# Arabidopsis thaliana PLP3 (Patatin-like protein 3) [O23181]

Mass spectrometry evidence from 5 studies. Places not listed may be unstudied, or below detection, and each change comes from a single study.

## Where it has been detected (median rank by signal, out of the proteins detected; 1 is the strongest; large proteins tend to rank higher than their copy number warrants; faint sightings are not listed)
- seed; #1000 of 4400 (2 studies, 650 to 1400)
- dry seed; #1900 of 2800 (1 study)
- seedling; #3300 of 5000 (1 study)

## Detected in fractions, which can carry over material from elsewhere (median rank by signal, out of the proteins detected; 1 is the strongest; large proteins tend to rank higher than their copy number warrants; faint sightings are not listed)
- seed, monosomes; #1000 of 6300 (1 study)
- seed, polysomes; #970 of 5300 (1 study)

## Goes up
- seeds of Arabidopsis thaliana accession Cvi-0 vs seeds of Arabidopsis thaliana accession Col-0; Cvi-0 vs Col-0, imbibed seeds, monosomal fraction: 2.1× (n=3)

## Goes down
- whole seedlings of Arabidopsis thaliana Col-0 grown 3 days in the dark; 48 h white light vs 0 h (etiolated): 5× (n=3)
- whole seedlings of Arabidopsis thaliana Col-0 grown 3 days in the dark; 72 h white light vs 0 h (etiolated): 7.5× (n=3)
- whole seedlings of Arabidopsis thaliana Col-0 grown 3 days in the dark; 96 h white light vs 0 h (etiolated): 14× (n=3)